10 kDa chaperonin (P0524G08.116) in Oryza sativa [A3BMP5]

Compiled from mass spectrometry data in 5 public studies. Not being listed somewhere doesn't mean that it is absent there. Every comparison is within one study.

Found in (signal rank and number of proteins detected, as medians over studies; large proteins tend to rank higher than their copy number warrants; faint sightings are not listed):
leaf — #440 of 7500 (3 studies, 230 to 1800)
seedling — #340 of 4200 (1 study)
seed — #410 of 6000 (1 study)
cultured cells — #290 of 1900 (1 study)

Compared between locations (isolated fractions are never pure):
seed vs leaf [Oryza sativa]: 6.6x higher (n=3)